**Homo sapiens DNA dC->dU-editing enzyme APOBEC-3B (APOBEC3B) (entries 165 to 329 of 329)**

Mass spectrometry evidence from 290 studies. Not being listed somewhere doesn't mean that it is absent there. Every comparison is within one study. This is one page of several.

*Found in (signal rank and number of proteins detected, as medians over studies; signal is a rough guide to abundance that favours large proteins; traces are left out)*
Huh7 cells (Homo sapiens with Severe acute respiratory syndrome coronavirus 2); #5300 of 7600 (1 study)
HT-29 cells; #5900 of 9100 (3 studies, 3900 to 6300)
trophectoderm-like cells; #5800 of 8600 (1 study)
lung; #5900 of 8800 (1 study)
SNU-C5 cells (Homo sapiens with Escherichia coli); #6100 of 9100 (1 study)

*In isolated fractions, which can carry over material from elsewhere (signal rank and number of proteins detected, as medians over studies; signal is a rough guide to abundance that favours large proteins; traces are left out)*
U2OS cells, chromatin; #180 of 3600 (2 studies, 100 to 260)
U2OS cells, microtubule-enriched residue; #210 of 2800 (1 study)
RPE1 cells, chromatin; #840 of 4600 (1 study)
KBM-7 cells, chromatin; #880 of 3200 (1 study)
IMR-90 cells, insoluble fraction; #1400 of 7300 (1 study)

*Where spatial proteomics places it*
nucleus; NCI-H1975 cells, NCI-H727 cells, U2OS cells, CFBE41o- cells

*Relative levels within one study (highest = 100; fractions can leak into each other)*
HCC1143 cells 100, BT-20 cells 32, SUM149PT cells 26, CAL-51 cells 26, down to MCF7 cells 16
SH-4 cells 100, RPMI-7951 cells 46, SK-MEL-3 cells 40, SK-MEL-1 cells 30, down to G-361 cells 18
CCRF-CEM cells 100, LC4-1 cells 89, MOLT-16 cells 83, KOPN-8 cells 83, down to Jurkat cells 8
KYSE-270 cells 100, SU.86.86 cells 54, TT cells 25
induced pluripotent stem cells 100, iPSC-derived endothelial cells 6
U2OS cells 100, RPE1 cells 46, HCT116 cells 24, HEK293T cells 6
PH5CH hepatocytes 100, HuH-6 cells 74, HuH-1 cells 60, PLC/PRF/5 cells 21, down to SNU-387 cells 2
HPAC cells 100, MIA PaCa-2 cells 65, SW1990 cells 50, Panc 10.05 cells 44, down to AsPC-1 cells 33
U2OS cells 100, K562 cells 65, GAMG cells 50, A549 cells 27, down to MCF7 cells 1
PH5CM-LTb1 cells 100, PH5CH-LTm cells 99, PH5CH cells 85, Huh-6 cells 63, down to SNU-387 cells 2
NOMO-1 cells 100, K562 cells 59, MOLM-16 cells 33
fractions of MDA-MB-231 cells: blebbisomes 100, small extracellular vesicles 73, motile vesicles 66, large extracellular vesicles 32

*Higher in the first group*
BRAF-inhibitor-resistant A375R vs parental A375, both DMSO-treated — BRAF-inhibitor-resistant human A375R melanoma cells selected with PLX4032 vs human A375 melanoma cells — 1.6× (n=4)
adrenocortical tumour vs normal adrenal tissue — adrenal gland tissue from children — 2× (n=32)
Torin vs DMSO — cultured human cells (FamC set) — 1.4× (n=4)
BRG1 knockout after 8 months vs early time point — human HCT116 colorectal cancer cells — 1.5× (n=2)
auxin-induced UPF1 depletion (24 h) vs DMSO — human HCT116 cells with auxin-inducible degron-tagged UPF1 — 1.6× (n=4)
AOX expression in COX6B1 knockout vs COX6B1 knockout — human HEK293 cells — 1.6× (n=3)
ATP5F1B knockout vs wild type — human HEK293 cells — quantified only in ATP5F1B KO (n=3)
hypoxia (1% O2, 1 week) vs normoxia (21% O2) — human HEK293 wild-type cells — 2.7× (n=3)
chronic heat stress 39 °C for 1 day vs 37 °C, wild type — human HEK293T cells — 2.5× (n=3)
chronic heat stress 39 °C for 4 days vs 37 °C, wild type — human HEK293T cells — 2.8× (n=3)
chronic heat stress 39 °C for 1 day vs 37 °C, Hsp90α knockout — human HEK293T cells — 1.7× (n=3)
chronic heat stress 39 °C for 4 days vs 37 °C, Hsp90α knockout — human HEK293T cells — 1.6× (n=3)
chronic heat stress 39 °C for 4 days vs 37 °C, Hsp90β knockout — human HEK293T cells — 1.8× (n=3)
PSTK knockout vs wild type — human HT-1080 cells — 2.2× (n=5)
PSTK knockout vs wild type, both treated with BSO — human HT-1080 cells — 2.8× (n=5)
iPSC 201B7 vs parental dermal fibroblasts — human induced pluripotent stem cells 201B7 vs human dermal fibroblasts HDF1388 in culture — 3.4× (n=3)
day 17 of differentiation vs day 0 — human induced pluripotent stem cells differentiated into keratinocytes in culture — 3.5× (n=5)
squamous cell carcinoma vs adenocarcinoma — early-stage non-small cell lung cancer tumours — 1.5× (n=32)
large cell neuroendocrine carcinoma vs adenocarcinoma — early-stage non-small cell lung cancer tumours — 2× (n=10)
co-culture with neural progenitor cells vs spheroids alone — human MCF-7 breast cancer cells FACS-sorted from 3D spheroids — 2.4× (n=4)
long-term estrogen-deprived (LTED) vs parental, both serum-starved and unstimulated — human MCF7 breast cancer cells — 2.2× (n=3)
long-term estrogen-deprived (LTED) cells in their own estrogen-free medium vs parental cells in normal medium — human MCF7 breast cancer cells — 4.9× (n=3)
long-term estrogen deprivation vs parental regular medium — human MCF7 breast cancer cells — 3.5× (n=3)
radioresistant OE33R vs parental radiosensitive OE33P — human OE33 oesophageal adenocarcinoma cells — 1.9× (n=4)
500 nM brequinar (24 h) vs DMSO — human PaTu-8902 pancreatic cancer cells — 1.4× (n=3)
5 uM brequinar (24 h) vs DMSO — human PaTu-8902 pancreatic cancer cells — 1.6× (n=3)
500 nM brequinar (7 days) vs DMSO — human PaTu-8902 pancreatic cancer cells — 2.5× (n=3)
5 uM brequinar (7 days) vs DMSO — human PaTu-8902 pancreatic cancer cells — 3.7× (n=3)
5 uM brequinar (24 h) vs DMSO — human PaTu-8988T pancreatic cancer cells — 1.7× (n=3)
JNJ-64619178 plus indisulam (96 h) vs DMSO — human PSN1 pancreatic cancer cells — 2× (n=8)
STAU1 knockdown vs control — human RD embryonal rhabdomyosarcoma cells — 1.7× (n=3)
CTCF degradation by IAA (48 h) vs untreated — human SEM B-cell acute lymphoblastic leukemia cells carrying an auxin-inducible degron on CTCF — 1.3× (n=3)
oxaliplatin vs untreated, both with scramble siRNA — human SW620 colorectal cancer cells — 17× (n=3)
oxaliplatin vs untreated, both with OGT knockdown — human SW620 colorectal cancer cells — 6.2× (n=3)
chemotherapy vs DMSO — human SW620 colorectal adenocarcinoma cells expressing HLA-A*03:01 — 1.8× (n=3)
2% DMSO vs N2B27 medium without DMSO — human naive pluripotent stem cells differentiated in 2D culture toward trophectoderm — 1.6×
DON plus prostratin vs untreated — human U1 promonocytic cells latently infected with HIV-1 — 1.3× (n=3)
CPSF6 knockdown vs non-silencing control, both at 32 °C — human U-2 OS osteosarcoma cells — 2× (n=4)
32 °C vs 37 °C in non-silencing control cells — human U-2 OS osteosarcoma cells — 2× (n=4)
32 °C vs 37 °C in CPSF6 knockdown cells — human U-2 OS osteosarcoma cells — 4.3× (n=4)
H2O2 (20 min) vs untreated — chromatin fraction of human U2OS cells — 1.5× (n=4)
H2O2 (60 min) vs untreated — chromatin fraction of human U2OS cells — 1.7× (n=4)

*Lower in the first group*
6 Gy irradiation (48 h) vs untreated, in PBRM1 knockout cells — human 1BR3-hTERT immortalized fibroblasts — 2.4× (n=2)
CR-1-31-B (10 nM, 36 h) vs DMSO — human A375 melanoma cells — 1.9× (n=4)
CR-1-31-B (10 nM, 36 h) vs DMSO — BRAF-inhibitor-resistant human A375R melanoma cells selected with PLX4032 — 2.6× (n=4)
bleomycin (60 ug/mL, 72 h) vs DMSO control — human A549 lung adenocarcinoma cells — 1.8× (n=5)
cisplatin vs dimethylformamide vehicle — human A549 lung carcinoma cells — 1.9× (n=5)
SARS-CoV-2 infection (24 h) vs uninfected — human A549-ACE2 cells — 1.4× (n=2)
LPS (24 h) vs untreated — differentiated polarized monolayers of human ARPE-19 cells — 1.4× (n=3)
20 µM E2 vs untreated — human BT474 breast cancer cells — 2× (n=4)
day 43 vs day 0 of differentiation — human cerebral organoids derived from stem cells — 2.4× (n=4)
day 70 vs day 0 of differentiation — human cerebral organoids derived from stem cells — 2.7× (n=4)
day 120 vs day 0 of differentiation — human cerebral organoids derived from stem cells — 2.4× (n=4)
14 days of differentiation (PBS) vs undifferentiated — human neural stem cells differentiated in culture for 14 days vs human neural stem cells in culture — quantified only in undifferentiated (n=3)
5 µM DDI199 (48 h) vs untreated — patient-derived GNS166 glioma stem cells — 5.9× (n=3)
5 µM FRB44 vs untreated — patient-derived GNS166 glioma stem cells cultured as adherent neural stem cell cultures — 1.9× (n=4)
5 µM FRB56 vs untreated — patient-derived GNS166 glioma stem cells cultured as adherent neural stem cell cultures — 2.2× (n=4)
YRDC knockdown vs control knockdown, both in high threonine medium — human GSC456 glioblastoma stem cells — 1.4× (n=4)
40 µM berberine vs DMSO control — human HCT116 colon cancer cells — 2.4× (n=3, technical repeats)
CD44 siRNA knockdown vs control — human Hs578T breast cancer cells — 1.3× (n=3)
ionizing radiation-induced senescence vs proliferating cells — human hTERT RPE-1 retinal pigment epithelial cells — 2.7× (n=4)
10 µM DUBTAC A1 (48 h) vs DMSO — human Huh7 cells — 1.9× (n=3)
replicative senescent vs proliferative — NP-40-insoluble fraction of human IMR90 lung fibroblasts — 2.4× (n=4)
replicative senescent vs proliferative, both ATP-supplemented — NP-40-insoluble fraction of human IMR90 lung fibroblasts — 2.9× (n=4)
replicative senescent vs proliferative — NP-40-soluble fraction of human IMR90 lung fibroblasts — quantified only in Proliferative (n=4)
replicative senescent vs proliferative, both ATP-supplemented — NP-40-soluble fraction of human IMR90 lung fibroblasts — quantified only in Proliferative ATP (n=4)
replicative senescent vs proliferative — total lysate of human IMR90 lung fibroblasts — 2.4× (n=4)
Inflachromene (5 days) vs untreated — proliferative early-passage human IMR90 lung fibroblasts — quantified only in untreated (n=3)
replicative senescence vs proliferative cells — human IMR90 lung fibroblasts — 2× (n=4)
replicative senescence vs proliferative — human IMR90 lung fibroblasts — 1.6× (n=4)
replicative senescence vs proliferative, both treated with 8 uM Bortezomib for 4 h — human IMR90 lung fibroblasts — 1.6× (n=4)
Ngn2-induced neurons (18 days) vs hiPSCs — human hiPSC-derived Ngn2-induced neurons vs human hiPSCs — 34× (n=2)
day 1 vs day 0 of neuronal differentiation — H9 human embryonic stem cells differentiating into induced neurons by NGN2 induction — 2.2× (n=2)
day 2 vs day 0 of neuronal differentiation — H9 human embryonic stem cells differentiating into induced neurons by NGN2 induction — 7.8× (n=2)
day 4 vs day 0 of neuronal differentiation — H9 human embryonic stem cells differentiating into induced neurons by NGN2 induction — 18× (n=2)
day 6 vs day 0 of neuronal differentiation — H9 human embryonic stem cells differentiating into induced neurons by NGN2 induction — 17× (n=2); this study has 3 more such comparisons
iPSC-derived endothelial cells (day 21) vs undifferentiated iPSCs — human iPSC-derived endothelial cells vs human induced pluripotent stem cells — 15× (n=3)
passage 0 vs day 17 of differentiation — human induced pluripotent stem cells differentiated into keratinocytes in culture — 5.3× (n=5)
erdafitinib-resistant vs parental — human JMSU1 bladder cancer cells — 1.6× (n=3)
differentiation day 1 (24 h) vs proliferating myoblasts (day -1) — immortalized human KM155C25 skeletal muscle satellite cells — 1.5× (n=3)
differentiation day 2 (48 h) vs proliferating myoblasts (day -1) — immortalized human KM155C25 skeletal muscle satellite cells — 2.1× (n=3)
differentiation day 3 (72 h) vs proliferating myoblasts (day -1) — immortalized human KM155C25 skeletal muscle satellite cells — 2.5× (n=3)
differentiation day 4 (96 h) vs proliferating myoblasts (day -1) — immortalized human KM155C25 skeletal muscle satellite cells — 2.4× (n=3)
MALAT1 knockdown vs negative control — human LM3 hepatocellular carcinoma cells — 2× (n=3)
LNCaP prostate cancer cells vs benign RWPE-1 cells, both in MEM — human LNCaP prostate cancer cells vs human RWPE-1 benign prostate epithelial cells — 3.8× (n=3)
10 nM R1881 vs ethanol vehicle — human LNCaP cells grown in charcoal-stripped serum medium — 2.3× (n=3)
compound T (48 h) vs DMSO — human LNCaP cells — 1.7× (n=3)
stimulation (anti-CD3/CD28, IL-12, IL-18, 18 h) vs IL-2 only — IL-2 expanded human MAIT cells isolated from blood and cultured — 1.7× (n=4)
tamoxifen-resistant (TAMR) vs parental, both serum-starved and unstimulated — human MCF7 breast cancer cells — quantified only in parental 0 min (n=3)
tamoxifen-resistant (TAMR) cells with 4-hydroxytamoxifen vs parental cells in normal medium — human MCF7 breast cancer cells — quantified only in parental (n=3)
palbociclib (7 days) vs DMSO, in serum-containing medium — human MDA-MB-231 breast cancer cells — 2.9× (n=2)
palbociclib (7 days) vs DMSO, serum-free medium for the last 24 h — human MDA-MB-231 breast cancer cells — 4.1× (n=3)
TR-57 (150 nM, 48 h) vs DMSO vehicle — human MDA-MB-231 triple-negative breast cancer cells — 1.5× (n=11)
WEHI-092 (10 µM, 24 h) vs DMSO — human MDA-MB-231 breast cancer cells — 1.6× (n=5)
WEHI-092 (24 h) vs DMSO — human MDA-MB-231 breast cancer cells — 1.6× (n=5)
wild-type FLI1 overexpression vs empty vector — human MEG-01 megakaryoblastic cells — 1.6× (n=4)
doxycycline-induced CTTN knockdown vs uninduced — Mel-167 circulating melanoma tumor cell line with doxycycline-inducible CTTN shRNA — 1.8× (n=3)
palbociclib (24 h) vs DMSO — human MM.1S multiple myeloma cells — 1.4× (n=2)
YKL-06-102 (24 h) vs DMSO — human MM.1S multiple myeloma cells — 1.3× (n=2)
E14 (1 µM, 18 h) vs DMSO — human MM.1S multiple myeloma cells — 1.9× (n=4)
PMA (96 h) vs untreated — human MO3.13 oligodendroglial cell line — 2× (n=3)
crenolanib plus HPI-1 combination vs DMSO control — human MOLM-14 acute myeloid leukemia cells — 1.7× (n=3)
100 nM crenolanib vs DMSO control — extracellular vesicles secreted by human MOLM-14 acute myeloid leukemia cells — 2.3× (n=3)
10 nM crenolanib plus 50 nM HPI-1 vs DMSO control — extracellular vesicles secreted by human MOLM-14 acute myeloid leukemia cells — 1.9× (n=3)
CDS2 knockout vs control sgRNA — human NCI-H2030 lung cancer cells — 1.5× (n=4)
DOT1L inhibitor plus EZH2 inhibitor vs DMSO — human OCI-Ly18 diffuse large B cell lymphoma cells — 1.8× (n=4)
doxycycline-induced CDS2 knockout vs DMSO vehicle — human OMM2.5 uveal melanoma cells expressing Cas9 with a doxycycline-inducible CDS2 sgRNA — 2.1× (n=3)
wheldone (1 µM, 24 h) vs DMSO — human OV231 ovarian cancer cells — 1.6× (n=3)
RMC-7977 (168 h) vs DMSO — human PANC-1 pancreatic cancer cells — 1.8× (n=3)
sotorasib (5 days) vs DMSO — human pancreatic ductal adenocarcinoma cells — 1.7× (n=3)
PC3 prostate cancer cells vs benign RWPE-1 cells, both in MEM — human PC3 prostate cancer cells vs human RWPE-1 benign prostate epithelial cells — 1.8× (n=3)
compound T (48 h) vs DMSO — human PC3 cells — 2.9× (n=3)
olaparib plus abiraterone (24 h) vs untreated — patient-derived organoids from metastatic prostate cancer (line B110L) — 1.8× (n=2)
olaparib plus abiraterone vs olaparib alone (24 h) — patient-derived organoids from metastatic prostate cancer (line B110L) — 1.6× (n=2)
MZ1-resistant vs parental — human SUM159 breast cancer cells — 2× (n=4)
Pladienolide B (1.5 nM, 48 h) vs untreated — human SW620 colorectal adenocarcinoma cells — 1.6× (n=3)
TBXT-inhibiting DARPin D4 vs control DARPin E3_5, both with non-targeting sgRNA — human UM-Chor1 chordoma cells expressing Cas9 — 3.3× (n=3)
1 nM R1881 for 28 h vs DMSO — human VCaP prostate cancer cells after 2 days in hormone-deprived medium — 1.7× (n=3)
aging vs control — human WI-38 fibroblast cells — 8.3×

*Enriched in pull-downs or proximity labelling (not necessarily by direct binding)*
GFP-ELOF1 pull-down vs GFP alone, untreated — GFP pull-downs from chromatin-enriched fractions of human cells — 2.9× (n=4)
GFP-ELOF1 pull-down vs GFP alone, after UV — GFP pull-downs from chromatin-enriched fractions of human cells — 5.9× (n=4)
mutant GFP-ELOF1 pull-down vs GFP alone, untreated — GFP pull-downs from chromatin-enriched fractions of human cells — 4.3× (n=4)
mutant GFP-ELOF1 pull-down vs GFP alone, after UV — GFP pull-downs from chromatin-enriched fractions of human cells — 6.9× (n=4)
SpCas9-Flag pull-down vs negative control pull-down — anti-FLAG pull-downs from human DU145 cells — 22× (n=3)
RPN1-biotin pull-down vs untagged wild-type control, not cross-linked — streptavidin pull-downs from human HCT116 cells — 2.7× (n=2)
GFP-NRBP1 pull-down vs wild-type cells (no GFP), untreated — anti-GFP pull-downs from human HEK293 cells — 6.1× (n=5, technical repeats)
GFP-NRBP1 pull-down vs wild-type cells (no GFP), both treated with 0.5 M sorbitol for 30 min — anti-GFP pull-downs from human HEK293 cells — 7.6× (n=5, technical repeats)
Flag-YTHDC1 pull-down vs empty vector pull-down — anti-FLAG pull-downs from human HEK293T cells — 5.5× (n=3)
CXXC1 pull-down vs IgG control — anti-IgG, anti-CXXC1 and anti-SETD1 immunoprecipitations from human multiple myeloma cells — quantified only in CXXC1 IP (n=4)
anti-SFPQ pull-down vs IgG pull-down, latent cells — pull-downs from human TREx-BCBL1-RTA B cell lymphoma cells latently infected with KSHV — 5.7× (n=2)
TurboID-RPA2 with blue light vs TurboID-mCherry-Cry2 with blue light — streptavidin pull-downs of biotinylated proteins from human U-2 OS cells expressing TurboID-RPA2-mCherry-Cry2 vs streptavidin pull-downs of biotinylated proteins from human U-2 OS cells expressing TurboID-mCherry-Cry2 — 2.3× (n=6, technical repeats)
TurboID-RPA2 dark vs TurboID-mCherry-Cry2 control — streptavidin pull-downs of biotinylated proteins from human U-2 OS cells expressing TurboID-RPA2-mCherry-Cry2 vs streptavidin pull-downs of biotinylated proteins from human U-2 OS cells expressing TurboID-mCherry-Cry2 — 2.6× (n=6, technical repeats)
G3BP1-APEX vs NES-APEX pull-down, both with DMSO and arsenate stress — streptavidin pull-downs of APEX-biotinylated proteins from tetracycline-induced human U2OS cells under sodium arsenate stress — quantified only in G3BP1-APEX DMSO (n=3)
G3BP1-APEX vs NES-APEX pull-down, both with QUMA-1 and arsenate stress — streptavidin pull-downs of APEX-biotinylated proteins from tetracycline-induced human U2OS cells under sodium arsenate stress — quantified only in G3BP1-APEX QUMA-1 (n=4)
MCL1 pull-down vs control IgG, in HUWE1 siRNA cells — immunoprecipitates from human U2OS cells — 3.3× (n=3)

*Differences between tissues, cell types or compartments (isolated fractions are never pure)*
immune-enriched vs tumor-enriched cellular neighborhood — archival FFPE triple-negative breast cancer tissue, laser-microdissected cellular neighborhoods — 8.4× higher (n=4)
cancer-associated fibroblasts vs cancer cell lines — Homo sapiens — 3.7× lower (n=3)
immortalized HCMEC/D3 cells vs primary HBMVEC — Homo sapiens — 2.5× higher (n=3)
nuclear fraction vs cytoplasmic fraction — Homo sapiens HEK293F cells — quantified only in nucleus input (n=4)
HepG2 cells vs PH5CH hepatocytes — Homo sapiens — 8.3× lower (n=3)
HLE cells vs PH5CH hepatocytes — Homo sapiens — 22× lower (n=3)
HUVECs vs iPSCs — Homo sapiens — quantified only in iPSC (n=3)